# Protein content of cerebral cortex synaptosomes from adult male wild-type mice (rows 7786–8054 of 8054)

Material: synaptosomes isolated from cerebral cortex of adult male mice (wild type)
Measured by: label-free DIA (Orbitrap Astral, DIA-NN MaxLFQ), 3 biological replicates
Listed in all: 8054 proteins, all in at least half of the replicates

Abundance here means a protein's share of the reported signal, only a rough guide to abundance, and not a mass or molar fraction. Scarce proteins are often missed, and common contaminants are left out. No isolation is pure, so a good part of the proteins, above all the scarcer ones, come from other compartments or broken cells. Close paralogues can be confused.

7786. Trmt44 – Probable tRNA (uracil-O(2)-)-methyltransferase [0.1 ppm, annotated in: cytoplasm]
7787. Znf428 – Zinc finger protein 428 [0.1 ppm]
7788. Ecm1 – Extracellular matrix protein 1 [0.1 ppm, found in 2 of 3, annotated in: secreted and extracellular space]
7789. St3gal2 – CMP-N-acetylneuraminate-beta-galactosamide-alpha-2,3-sialyltransferase 2 [0.1 ppm, annotated in: Golgi and secreted]
7790. Rai1 – Retinoic acid-induced protein 1 [0.099 ppm, found in 2 of 3, annotated in: cytoplasm and nucleus]
7791. Vill – Villin-like protein [0.099 ppm]
7792. Timp3 – Metalloproteinase inhibitor 3 [0.098 ppm, annotated in: secreted and extracellular space]
7793. Rbm19 – Probable RNA-binding protein 19 [0.098 ppm, found in 2 of 3, annotated in: nucleus and nucleolus]
7794. Fam221a – Protein FAM221A [0.098 ppm]
7795. Zfyve16 – Zinc finger FYVE domain-containing protein 16 [0.097 ppm, found in 2 of 3, annotated in: cytoplasm and early endosome membrane]
7796. Serpina3n – Serine protease inhibitor A3N [0.097 ppm, found in 2 of 3, annotated in: secreted]
7797. Myo1g – Unconventional myosin-Ig [0.097 ppm, annotated in: cell membrane and cell projection]
7798. Derpc – Decreased expression in renal and prostate cancer protein [0.096 ppm, annotated in: nucleus]
7799. Rpf2 – Ribosome production factor 2 homolog [0.096 ppm, found in 2 of 3, annotated in: nucleus and nucleolus]
7800. Pik3ip1 – Phosphoinositide-3-kinase-interacting protein 1 [0.096 ppm, annotated in: cell membrane]
7801. Ube2j2 – Ubiquitin-conjugating enzyme E2 J2 [0.096 ppm, annotated in: endoplasmic reticulum]
7802. Mex3c – RNA-binding E3 ubiquitin-protein ligase MEX3C [0.095 ppm, annotated in: nucleus and cytoplasm]
7803. Hs6st1 – Heparan-sulfate 6-O-sulfotransferase 1 [0.095 ppm, annotated in: membrane]
7804. Ints5 – Integrator complex subunit 5 [0.095 ppm, annotated in: nucleus and cytoplasm]
7805. Ddx47 – Probable ATP-dependent RNA helicase DDX47 [0.094 ppm, annotated in: nucleus and nucleolus]
7806. Arsk – Arylsulfatase K [0.094 ppm, annotated in: secreted and lysosome]
7807. Etv6 – Transcription factor ETV6 [0.093 ppm, found in 2 of 3, annotated in: nucleus]
7808. Tcp11l2 – T-complex protein 11-like protein 2 [0.093 ppm, annotated in: cytoplasm and cytoskeleton]
7809. Rpp38 – Ribonuclease P protein subunit p38 [0.093 ppm, found in 2 of 3, annotated in: nucleus and nucleolus]
7810. Rab43 – Ras-related protein Rab-43 [0.092 ppm, annotated in: cytoplasmic vesicle and phagosome]
7811. Ppwd1 – Peptidylprolyl isomerase domain and WD repeat-containing protein 1 [0.092 ppm, annotated in: nucleus]
7812. Prrg3 – Transmembrane gamma-carboxyglutamic acid protein 3 [0.091 ppm, annotated in: membrane]
7813. Ripk2 – Receptor-interacting serine/threonine-protein kinase 2 [0.091 ppm, annotated in: cytoplasm and cell membrane]
7814. Gtpbp2 – GTP-binding protein 2 [0.09 ppm]
7815. Golim4 – Golgi integral membrane protein 4 [0.089 ppm, annotated in: Golgi and endosome membrane]
7816. Dipk1a – Divergent protein kinase domain 1A [0.089 ppm, annotated in: endoplasmic reticulum]
7817. Neu2 – Sialidase-2 [0.088 ppm, annotated in: cytoplasm and cytosol]
7818. Rab5if – GEL complex subunit OPTI [0.088 ppm, annotated in: endoplasmic reticulum and mitochondrion]
7819. Accs – 1-aminocyclopropane-1-carboxylate synthase-like protein 1 [0.088 ppm]
7820. Flnc – Filamin-C [0.088 ppm, found in 2 of 3, annotated in: cytoplasm and membrane]
7821. Creb1 – Cyclic AMP-responsive element-binding protein 1 [0.087 ppm, annotated in: nucleus]
7822. Csgalnact1 – Chondroitin sulfate N-acetylgalactosaminyltransferase 1 [0.086 ppm, annotated in: Golgi]
7823. Abcd4 – Lysosomal cobalamin transporter ABCD4 [0.085 ppm, annotated in: endoplasmic reticulum and lysosome]
7824. Prkdc – DNA-dependent protein kinase catalytic subunit [0.085 ppm, annotated in: nucleus and nucleolus]
7825. Rps6kb2 – Ribosomal protein S6 kinase beta-2 [0.084 ppm, found in 2 of 3, annotated in: cytoplasm and nucleus]
7826. Lix1 – Protein limb expression 1 homolog [0.084 ppm]
7827. Fyttd1 – UAP56-interacting factor [0.084 ppm, found in 2 of 3, annotated in: nucleus and nucleoplasm]
7828. Sh3yl1 – SH3 domain-containing YSC84-like protein 1 [0.084 ppm]
7829. Nipal4 – Magnesium transporter NIPA4 [0.084 ppm, annotated in: cell membrane]
7830. Casp8 – Caspase-8 [0.083 ppm, annotated in: cytoplasm and nucleus]
7831. Yeats4 – YEATS domain-containing protein 4 [0.083 ppm, found in 2 of 3, annotated in: nucleus]
7832. Mettl21A – Protein N-lysine methyltransferase METTL21A [0.083 ppm, found in 2 of 3, annotated in: cytoplasm]
7833. Pigb – GPI alpha-1,2-mannosyltransferase 3 [0.083 ppm, annotated in: endoplasmic reticulum]
7834. Tle1 – Transducin-like enhancer protein 1 [0.082 ppm, found in 2 of 3, annotated in: nucleus and cytoplasm]
7835. Sgk3 – Serine/threonine-protein kinase Sgk3 [0.082 ppm, found in 2 of 3, annotated in: cytoplasmic vesicle and early endosome]
7836. B4galt7 – Beta-1,4-galactosyltransferase 7 [0.082 ppm, annotated in: Golgi]
7837. Yipf2 – Protein YIPF2 [0.081 ppm, annotated in: Golgi and late endosome membrane]
7838. Slc17a8 – Vesicular glutamate transporter 3 [0.081 ppm, annotated in: cytoplasmic vesicle and secretory vesicle]
7839. Rbm24 – RNA-binding protein 24 [0.08 ppm, annotated in: nucleus and cytoplasm]
7840. Map3k3 – Mitogen-activated protein kinase kinase kinase 3 [0.079 ppm, found in 2 of 3]
7841. Tmem266 – Transmembrane protein 266 [0.079 ppm, annotated in: cell projection and dendrite]
7842. Pdss2 – All trans-polyprenyl-diphosphate synthase PDSS2 [0.079 ppm, annotated in: mitochondrion]
7843. Meis2 – Homeobox protein Meis2 [0.079 ppm, found in 2 of 3, annotated in: nucleus and cytoplasm]
7844. Ahdc1 – Transcription factor Gibbin [0.078 ppm, found in 2 of 3, annotated in: nucleus and chromosome]
7845. Insyn1 – Inhibitory synaptic factor 1 [0.077 ppm, annotated in: postsynaptic density]
7846. Ints10 – Integrator complex subunit 10 [0.076 ppm, found in 2 of 3, annotated in: nucleus]
7847. Arl4c – ADP-ribosylation factor-like protein 4C [0.076 ppm, annotated in: cell projection and filopodium]
7848. Zdhhc13 – Palmitoyltransferase ZDHHC13 [0.075 ppm, annotated in: Golgi and cytoplasmic vesicle membrane]
7849. Sun1 – SUN domain-containing protein 1 [0.075 ppm, found in 2 of 3, annotated in: nucleus and cytoplasmic vesicle]
7850. Pm20d2 – Xaa-Arg dipeptidase [0.075 ppm]
7851. Dtx1 – E3 ubiquitin-protein ligase DTX1 [0.074 ppm, annotated in: cytoplasm and nucleus]
7852. P2rx4 – P2X purinoceptor 4 [0.074 ppm, annotated in: cell membrane and lysosome]
7853. Grtp1 – Growth hormone-regulated TBC protein 1 [0.073 ppm]
7854. Secisbp2 – Selenocysteine insertion sequence-binding protein 2 [0.073 ppm, annotated in: cytoplasm and nucleus]
7855. Trpc3 – Short transient receptor potential channel 3 [0.073 ppm, found in 2 of 3, annotated in: cell membrane]
7856. Gpr62 – G-protein coupled receptor 62 [0.072 ppm, found in 2 of 3, annotated in: cell membrane and endosome membrane]
7857. Stoml1 – Stomatin-like protein 1 [0.072 ppm, annotated in: membrane and cytoplasmic vesicle]
7858. Nr2c2 – Nuclear receptor subfamily 2 group C member 2 [0.072 ppm, found in 2 of 3, annotated in: nucleus]
7859. Fam78b – Protein FAM78B [0.072 ppm]
7860. Pex2 – Peroxisome biogenesis factor 2 [0.07 ppm, annotated in: peroxisome]
7861. Kctd14 [0.07 ppm]
7862. Naa80 – N-alpha-acetyltransferase 80 [0.07 ppm, found in 2 of 3, annotated in: cytoplasm and cytosol]
7863. Saysd1 – SAYSvFN domain-containing protein 1 [0.07 ppm, annotated in: endoplasmic reticulum and cytoplasmic vesicle membrane]
7864. Tox4 – TOX high mobility group box family member 4 [0.069 ppm, found in 2 of 3, annotated in: nucleus and chromosome]
7865. Ano4 – Anoctamin-4 [0.069 ppm, annotated in: cell membrane]
7866. Rfc1 – Replication factor C subunit 1 [0.069 ppm, annotated in: nucleus]
7867. Tmem147 – BOS complex subunit TMEM147 [0.068 ppm, annotated in: endoplasmic reticulum and nucleus]
7868. Chd8 – Chromodomain-helicase-DNA-binding protein 8 [0.067 ppm, annotated in: nucleus]
7869. Trim23 – E3 ubiquitin-protein ligase TRIM23 [0.067 ppm, annotated in: cytoplasm and endomembrane system]
7870. Abcc10 – ATP-binding cassette sub-family C member 10 [0.067 ppm, annotated in: cell membrane and basolateral cell membrane]
7871. Dync2i1 – Cytoplasmic dynein 2 intermediate chain 1 [0.067 ppm, annotated in: cell projection and cilium]
7872. Exph5 – Exophilin-5 [0.066 ppm]
7873. Ints2 – Integrator complex subunit 2 [0.066 ppm, found in 2 of 3, annotated in: nucleus and cytoplasm]
7874. Enpep – Glutamyl aminopeptidase [0.065 ppm, annotated in: cell membrane]
7875. Fam3a – Protein FAM3A [0.064 ppm, annotated in: secreted]
7876. Pcdhb9 [0.062 ppm]
7877. Nhlrc1 – E3 ubiquitin-protein ligase NHLRC1 [0.062 ppm, found in 2 of 3, annotated in: endoplasmic reticulum and nucleus]
7878. Med24 – Mediator of RNA polymerase II transcription subunit 24 [0.062 ppm, found in 2 of 3, annotated in: nucleus]
7879. Msl1 – Male-specific lethal 1 homolog [0.061 ppm, annotated in: nucleus and nucleoplasm]
7880. Fam168b – Myelin-associated neurite-outgrowth inhibitor [0.061 ppm, annotated in: cytoplasm and perinuclear region]
7881. Rerg – Ras-related and estrogen-regulated growth inhibitor [0.061 ppm, found in 2 of 3, annotated in: cytoplasm]
7882. Trim47 – E3 ubiquitin-protein ligase TRIM47 [0.061 ppm, found in 2 of 3, annotated in: cytoplasm and nucleus]
7883. Mrc2 – C-type mannose receptor 2 [0.061 ppm, found in 2 of 3, annotated in: membrane]
7884. Arhgap22 – Rho GTPase-activating protein 22 [0.061 ppm, annotated in: cytoplasm and nucleus]
7885. Rnf146 – E3 ubiquitin-protein ligase RNF146 [0.061 ppm, annotated in: cytoplasm and cytosol]
7886. Fhl3 – Four and a half LIM domains protein 3 [0.06 ppm, found in 2 of 3, annotated in: nucleus and cytoplasm]
7887. Vav2 – Guanine nucleotide exchange factor VAV2 [0.06 ppm]
7888. Vrk3 – Serine/threonine-protein kinase VRK3 [0.059 ppm, annotated in: nucleus and cytoplasm]
7889. Ccnk – Cyclin-K [0.058 ppm, found in 2 of 3, annotated in: nucleus]
7890. Limd1 – LIM domain-containing protein 1 [0.058 ppm, annotated in: cytoplasm and nucleus]
7891. Olig1 – Oligodendrocyte transcription factor 1 [0.057 ppm, found in 2 of 3, annotated in: nucleus]
7892. Vps13b – Intermembrane lipid transfer protein VPS13B [0.057 ppm, found in 2 of 3, annotated in: recycling endosome membrane and cytoplasmic vesicle]
7893. Tpst2 – Protein-tyrosine sulfotransferase 2 [0.057 ppm, found in 2 of 3, annotated in: Golgi]
7894. Rhobtb3 – Rho-related BTB domain-containing protein 3 [0.057 ppm, found in 2 of 3, annotated in: Golgi]
7895. Il17ra – Interleukin-17 receptor A [0.055 ppm, annotated in: cell membrane]
7896. Phc3 – Polyhomeotic-like protein 3 [0.054 ppm, found in 2 of 3, annotated in: nucleus]
7897. Txndc11 – Thioredoxin domain-containing protein 11 [0.054 ppm, annotated in: endoplasmic reticulum]
7898. Gorab – RAB6-interacting golgin [0.053 ppm, found in 2 of 3, annotated in: cytoplasm and Golgi]
7899. Slc22a8 – Organic anion transporter 3 [0.053 ppm, annotated in: basolateral cell membrane]
7900. Ndst3/Ndst4 – Bifunctional heparan sulfate N-deacetylase/N-sulfotransferase 3 [0.053 ppm, found in 2 of 3, annotated in: Golgi]
7901. Casp7 – Caspase-7 [0.052 ppm, found in 2 of 3, annotated in: cytoplasm and cytosol]
7902. Steap2 – Metalloreductase STEAP2 [0.052 ppm, annotated in: cell membrane and endosome membrane]
7903. Pxdn – Peroxidasin homolog [0.052 ppm, found in 2 of 3, annotated in: secreted and extracellular space]
7904. Faap100 – Fanconi anemia core complex-associated protein 100 [0.05 ppm, annotated in: nucleus]
7905. Itga4 – Integrin alpha-4 [0.049 ppm, found in 2 of 3, annotated in: membrane]
7906. Armcx5 – Armadillo repeat-containing X-linked protein 5 [0.049 ppm]
7907. Tmem176b – Transmembrane protein 176B [0.049 ppm, annotated in: nucleus]
7908. Pla2g4a – Cytosolic phospholipase A2 [0.049 ppm, found in 2 of 3, annotated in: cytoplasm and Golgi]
7909. Bmpr1b – Bone morphogenetic protein receptor type-1B [0.048 ppm, found in 2 of 3, annotated in: cell membrane]
7910. Prr18 – Proline-rich protein 18 [0.048 ppm]
7911. Wipf1 – WAS/WASL-interacting protein family member 1 [0.047 ppm, annotated in: cytoplasmic vesicle and cytoplasm]
7912. Klhl14 – Kelch-like protein 14 [0.046 ppm, found in 2 of 3, annotated in: cytoplasm and cytosol]
7913. Cibar1 – CBY1-interacting BAR domain-containing protein 1 [0.046 ppm, annotated in: cytoplasm and cytoskeleton]
7914. Nbr1 – Next to BRCA1 gene 1 protein [0.046 ppm, annotated in: cytoplasm and cytoplasmic vesicle]
7915. Pcdhga5 [0.046 ppm, found in 2 of 3]
7916. Ptchd4 – Patched domain-containing protein 4 [0.046 ppm, annotated in: membrane]
7917. Synpo2 – Synaptopodin-2 [0.046 ppm, annotated in: nucleus and cytoplasm]
7918. Ggcx – Vitamin K-dependent gamma-carboxylase [0.045 ppm, annotated in: endoplasmic reticulum]
7919. Hcfc2 – Host cell factor 2 [0.045 ppm, annotated in: cytoplasm and nucleus]
7920. Mmachc – Cyanocobalamin reductase / alkylcobalamin dealkylase [0.044 ppm, found in 2 of 3, annotated in: cytoplasm and cytosol]
7921. Oma1 – Metalloendopeptidase OMA1, mitochondrial [0.044 ppm, found in 2 of 3, annotated in: mitochondrion]
7922. Cyp4f15 [0.044 ppm]
7923. Steep1 – STING ER exit protein [0.043 ppm, found in 2 of 3, annotated in: cytoplasm and endoplasmic reticulum]
7924. Zcchc14 – Zinc finger CCHC domain-containing protein 14 [0.043 ppm, found in 2 of 3]
7925. Pcnt – Pericentrin [0.043 ppm, annotated in: cytoplasm and cytoskeleton]
7926. Armcx1 – Armadillo repeat-containing X-linked protein 1 [0.042 ppm, found in 2 of 3, annotated in: mitochondrion]
7927. Ddo – D-aspartate oxidase [0.042 ppm, annotated in: peroxisome and cytoplasm]
7928. Ldb3 – LIM domain-binding protein 3 [0.041 ppm, found in 2 of 3, annotated in: cytoplasm and perinuclear region]
7929. Nrsn2 – Neurensin-2 [0.041 ppm, found in 2 of 3, annotated in: membrane]
7930. Slc38a9 – Neutral amino acid transporter 9 [0.041 ppm, found in 2 of 3, annotated in: lysosome and late endosome membrane]
7931. Slc16a11 – Monocarboxylate transporter 11 [0.04 ppm, annotated in: endoplasmic reticulum and cell membrane]
7932. Abi3bp [0.04 ppm]
7933. Castor1 – Cytosolic arginine sensor for mTORC1 subunit 1 [0.04 ppm, annotated in: cytoplasm and cytosol]
7934. Gpn2 – GPN-loop GTPase 2 [0.04 ppm]
7935. Jpt1 – Jupiter microtubule associated homolog 1 [0.039 ppm, annotated in: nucleus and cytoplasm]
7936. Cep104 – Centrosomal protein of 104 kDa [0.039 ppm, annotated in: cell projection and cilium]
7937. Gch1 – GTP cyclohydrolase 1 [0.038 ppm, annotated in: cytoplasm and nucleus]
7938. Dnajc21 – DnaJ homolog subfamily C member 21 [0.038 ppm, found in 2 of 3, annotated in: cytoplasm and nucleus]
7939. P2ry13 – P2Y purinoceptor 13 [0.037 ppm, found in 2 of 3, annotated in: cell membrane]
7940. Arl13b – ADP-ribosylation factor-like protein 13B [0.037 ppm, found in 2 of 3, annotated in: cell projection and cilium membrane]
7941. Nde1 – Nuclear distribution protein nudE homolog 1 [0.037 ppm, annotated in: cytoplasm and cytoskeleton]
7942. Zc3h7a [0.037 ppm, found in 2 of 3]
7943. Egr3 – Early growth response protein 3 [0.037 ppm, found in 2 of 3, annotated in: nucleus]
7944. Aldh1a7 – Aldehyde dehydrogenase, cytosolic 1 [0.036 ppm, found in 2 of 3, annotated in: cytoplasm]
7945. Amotl1 – Angiomotin-like protein 1 [0.036 ppm, found in 2 of 3, annotated in: cell junction and tight junction]
7946. Tbxas1 – Thromboxane-A synthase [0.034 ppm, annotated in: endoplasmic reticulum]
7947. Orc4 – Origin recognition complex subunit 4 [0.034 ppm, found in 2 of 3, annotated in: nucleus]
7948. Nsmce3 – Non-structural maintenance of chromosomes element 3 homolog [0.034 ppm, annotated in: cytoplasm and nucleus]
7949. Spry3 – Protein sprouty homolog 3 [0.034 ppm, annotated in: cytoplasm]
7950. Nalf1 – NALCN channel auxiliary factor 1 [0.034 ppm, annotated in: cell membrane]
7951. Slc9a9 – Sodium/hydrogen exchanger 9 [0.034 ppm, annotated in: late endosome membrane and cell membrane]
7952. Cdin1 – CDAN1-interacting nuclease 1 [0.034 ppm, found in 2 of 3, annotated in: nucleus and cytoplasm]
7953. Thrsp – Thyroid hormone-inducible hepatic protein [0.034 ppm, found in 2 of 3, annotated in: nucleus and cytoplasm]
7954. Rsf1 [0.033 ppm, found in 2 of 3]
7955. Adap2 – Arf-GAP with dual PH domain-containing protein 2 [0.033 ppm, annotated in: cytoplasm and cell membrane]
7956. Lrp12 – Low-density lipoprotein receptor-related protein 12 [0.033 ppm, annotated in: membrane and coated pit]
7957. Nrg2 – Pro-neuregulin-2, membrane-bound isoform [0.032 ppm, annotated in: cell membrane and secreted]
7958. Pcnx4 – Pecanex-like protein 4 [0.031 ppm, annotated in: membrane]
7959. Slc35d3 – Solute carrier family 35 member D3 [0.031 ppm, annotated in: cytoplasmic vesicle and secretory vesicle]
7960. Klf16 – Krueppel-like factor 16 [0.031 ppm, found in 2 of 3, annotated in: nucleus]
7961. Grn – Progranulin [0.031 ppm, found in 2 of 3, annotated in: secreted and lysosome]
7962. Nfkbia – NF-kappa-B inhibitor alpha [0.031 ppm, found in 2 of 3, annotated in: cytoplasm and nucleus]
7963. Pcdhb12 [0.031 ppm, found in 2 of 3]
7964. Myo9b – Unconventional myosin-IXb [0.03 ppm, annotated in: cytoplasm and cell cortex]
7965. Ddx59 – Probable ATP-dependent RNA helicase DDX59 [0.03 ppm, annotated in: cytoplasm and nucleus]
7966. Tns2 – Tensin-2 [0.03 ppm, annotated in: cell junction and focal adhesion]
7967. Nav2 [0.029 ppm]
7968. Ufsp1 – Ufm1-specific protease 1 [0.029 ppm, found in 2 of 3, annotated in: cytoplasm and cytosol]
7969. Mpnd – MPN domain-containing protein [0.029 ppm, found in 2 of 3]
7970. Pnma8c [0.028 ppm, found in 2 of 3]
7971. Lzts2 – Leucine zipper putative tumor suppressor 2 [0.027 ppm, found in 2 of 3, annotated in: cytoplasm and cytoskeleton]
7972. Ror1 – Inactive tyrosine-protein kinase transmembrane receptor ROR1 [0.027 ppm, found in 2 of 3, annotated in: membrane and cell projection]
7973. Igtp – Immunity-related GTPase family M protein 3 [0.027 ppm, annotated in: endoplasmic reticulum and cytoplasmic vesicle membrane]
7974. Arpp19 – cAMP-regulated phosphoprotein 19 [0.027 ppm, annotated in: cytoplasm]
7975. Trim26 – Tripartite motif-containing protein 26 [0.027 ppm, annotated in: cytoplasm and nucleus]
7976. Ppfibp1 – Liprin-beta-1 [0.026 ppm, found in 2 of 3, annotated in: cytoplasm and cell cortex]
7977. Smarca1 – SWI/SNF-related matrix-associated actin-dependent regulator of chromatin subfamily A member 1 [0.026 ppm, annotated in: nucleus]
7978. Rwdd3 – RWD domain-containing protein 3 [0.026 ppm, found in 2 of 3, annotated in: nucleus and cytoplasm]
7979. Plekhh1 – Pleckstrin homology domain-containing family H member 1 [0.026 ppm]
7980. Cdc42ep2 – Cdc42 effector protein 2 [0.025 ppm, annotated in: endomembrane system and cytoplasm]
7981. Rasl11b – Ras-like protein family member 11B [0.025 ppm, found in 2 of 3]
7982. Emsy – BRCA2-interacting transcriptional repressor EMSY [0.024 ppm, annotated in: nucleus]
7983. Bptf [0.024 ppm]
7984. Micall2 – MICAL-like protein 2 [0.024 ppm, annotated in: cell membrane and cell junction]
7985. Coa6 – Cytochrome c oxidase assembly factor 6 homolog [0.023 ppm, annotated in: mitochondrion]
7986. Kirrel1 – Kin of IRRE-like protein 1 [0.023 ppm, annotated in: cell membrane]
7987. Morc2a – ATPase MORC2A [0.022 ppm, found in 2 of 3, annotated in: nucleus and cytoplasm]
7988. Blzf1 – Golgin-45 [0.022 ppm, found in 2 of 3, annotated in: Golgi]
7989. Pipox – Peroxisomal sarcosine oxidase [0.021 ppm, annotated in: peroxisome]
7990. Rcc1l – RCC1-like G exchanging factor-like protein [0.021 ppm, annotated in: mitochondrion]
7991. Acox2 – Peroxisomal acyl-coenzyme A oxidase 2 [0.02 ppm, annotated in: peroxisome]
7992. Ptgis – Prostacyclin synthase [0.02 ppm, annotated in: endoplasmic reticulum]
7993. Rab29 – Ras-related protein Rab-7L1 [0.02 ppm, found in 2 of 3, annotated in: cell membrane and cytoplasm]
7994. Zbtb47 [0.02 ppm, found in 2 of 3]
7995. Pcdhga8 [0.02 ppm, found in 2 of 3]
7996. Cib1 – Calcium and integrin-binding protein 1 [0.019 ppm, annotated in: membrane and cell membrane]
7997. Tcf20 – Transcription factor 20 [0.019 ppm, found in 2 of 3, annotated in: nucleus]
7998. Asf1a – Histone chaperone ASF1A [0.018 ppm, annotated in: nucleus and chromosome]
7999. Marf1 – Meiosis regulator and mRNA stability factor 1 [0.018 ppm, annotated in: peroxisome]
8000. Alas1 – 5-aminolevulinate synthase, non-specific, mitochondrial [0.018 ppm, annotated in: mitochondrion]
8001. Stard13 – StAR-related lipid transfer protein 13 [0.018 ppm, found in 2 of 3, annotated in: cytoplasm and membrane]
8002. Sh3d19 – SH3 domain-containing protein 19 [0.018 ppm, found in 2 of 3, annotated in: cytoplasm]
8003. Rfc3 – Replication factor C subunit 3 [0.018 ppm, found in 2 of 3, annotated in: nucleus]
8004. Dhrsx – Polyprenol dehydrogenase [0.018 ppm, annotated in: lipid droplet and secreted]
8005. Foxp1 – Forkhead box protein P1 [0.018 ppm, annotated in: nucleus]
8006. Fstl5 – Follistatin-related protein 5 [0.018 ppm, found in 2 of 3, annotated in: secreted]
8007. Pnma8a – Paraneoplastic antigen-like protein 8A [0.017 ppm, found in 2 of 3]
8008. Scaf1 – Splicing factor, arginine/serine-rich 19 [0.017 ppm, found in 2 of 3, annotated in: nucleus]
8009. Ttpa – Alpha-tocopherol transfer protein [0.017 ppm, found in 2 of 3, annotated in: cytoplasm]
8010. Zfp512b – Zinc finger protein 512B [0.017 ppm, found in 2 of 3]
8011. Rgl3 – Ral guanine nucleotide dissociation stimulator-like 3 [0.016 ppm]
8012. Paqr3 – Progestin and adipoQ receptor family member 3 [0.016 ppm, found in 2 of 3, annotated in: Golgi]
8013. Pcdhgc4 [0.015 ppm]
8014. Carns1 – Carnosine synthase 1 [0.015 ppm, found in 2 of 3]
8015. Mtrr – Methionine synthase reductase [0.015 ppm, found in 2 of 3, annotated in: cytoplasm]
8016. Ntn3 – Netrin-3 [0.015 ppm, annotated in: secreted and extracellular space]
8017. Mthfr – Methylenetetrahydrofolate reductase (NADPH) [0.015 ppm, found in 2 of 3]
8018. Intu – Protein inturned [0.014 ppm, annotated in: cytoplasm and cell surface]
8019. Fbxl8 – F-box/LRR-repeat protein 8 [0.014 ppm]
8020. Rnf39 [0.014 ppm]
8021. Pik3c2b [0.014 ppm, found in 2 of 3]
8022. Igkv4-55 [0.013 ppm, found in 2 of 3]
8023. C1galt1 – Glycoprotein-N-acetylgalactosamine 3-beta-galactosyltransferase 1 [0.012 ppm, found in 2 of 3, annotated in: membrane]
8024. Prkd3 – Serine/threonine-protein kinase D3 [0.012 ppm, annotated in: cytoplasm and membrane]
8025. Poglut2 – Protein O-glucosyltransferase 2 [0.012 ppm, annotated in: endoplasmic reticulum]
8026. Thoc5 – THO complex subunit 5 homolog [0.012 ppm, found in 2 of 3, annotated in: nucleus and cytoplasm]
8027. Zmat3 – Zinc finger matrin-type protein 3 [0.012 ppm, found in 2 of 3, annotated in: nucleus and nucleolus]
8028. Ccdc8 – Coiled-coil domain-containing protein 8 homolog [0.012 ppm, found in 2 of 3, annotated in: cytoplasm and cytoskeleton]
8029. Ddx4 – ATP-dependent RNA helicase DDX4 [0.011 ppm, found in 2 of 3, annotated in: cytoplasm and perinuclear region]
8030. B3GNT2 – N-acetyllactosaminide beta-1,3-N-acetylglucosaminyltransferase 2 [0.011 ppm, found in 2 of 3, annotated in: Golgi]
8031. Ddx56 – Probable ATP-dependent RNA helicase DDX56 [0.011 ppm, found in 2 of 3, annotated in: nucleus and nucleolus]
8032. Arhgap42 – Rho GTPase-activating protein 42 [0.01 ppm]
8033. Tnrc6a – Trinucleotide repeat-containing gene 6A protein [0.01 ppm, found in 2 of 3, annotated in: cytoplasm and p-body]
8034. Tspan31 – Tetraspanin-31 [0.01 ppm, found in 2 of 3, annotated in: membrane]
8035. Fv4 – Retrovirus-related Env polyprotein from Fv-4 locus [0.01 ppm, found in 2 of 3]
8036. Dbndd1 – Dysbindin domain-containing protein 1 [0.009 ppm, found in 2 of 3]
8037. Dock6 – Dedicator of cytokinesis protein 6 [0.009 ppm, found in 2 of 3, annotated in: cytoplasm and perinuclear region]
8038. Kmt2d – Histone-lysine N-methyltransferase 2D [0.0088 ppm, annotated in: nucleus]
8039. Cgn – Cingulin [0.0084 ppm, found in 2 of 3, annotated in: cell junction and tight junction]
8040. Med15 – Mediator of RNA polymerase II transcription subunit 15 [0.008 ppm, found in 2 of 3, annotated in: cytoplasm and nucleus]
8041. Fastkd1 – FAST kinase domain-containing protein 1, mitochondrial [0.0075 ppm, found in 2 of 3, annotated in: mitochondrion]
8042. Csgalnact2 – Chondroitin sulfate N-acetylgalactosaminyltransferase 2 [0.0073 ppm, found in 2 of 3, annotated in: Golgi]
8043. Ccn3 – CCN family member 3 [0.0073 ppm, annotated in: secreted and cytoplasm]
8044. Fbxo46 – F-box only protein 46 [0.0073 ppm]
8045. Mt1 – Metallothionein-1 [0.007 ppm, found in 2 of 3]
8046. Map3k11 – Mitogen-activated protein kinase kinase kinase 11 [0.0069 ppm, found in 2 of 3, annotated in: cytoplasm and cytoskeleton]
8047. rp9 – Retinitis pigmentosa 9 protein homolog [0.0069 ppm, found in 2 of 3, annotated in: nucleus]
8048. Tmem117 – Transmembrane protein 117 [0.0067 ppm, annotated in: cell membrane]
8049. Tbl3 – Transducin beta-like protein 3 [0.0065 ppm, found in 2 of 3, annotated in: nucleus and nucleolus]
8050. Slc26a11 – Sodium-independent sulfate anion transporter [0.0062 ppm, found in 2 of 3, annotated in: cell membrane and lysosome]
8051. Rbm33 – RNA-binding protein 33 [0.0059 ppm, found in 2 of 3, annotated in: nucleus and cytoplasm]
8052. Npr3 – Atrial natriuretic peptide receptor 3 [0.005 ppm, found in 2 of 3, annotated in: cell membrane]
8053. Otud1 – OTU domain-containing protein 1 [0.0045 ppm, found in 2 of 3]
8054. Sp2 – Transcription factor Sp2 [0.0038 ppm, found in 2 of 3, annotated in: nucleus]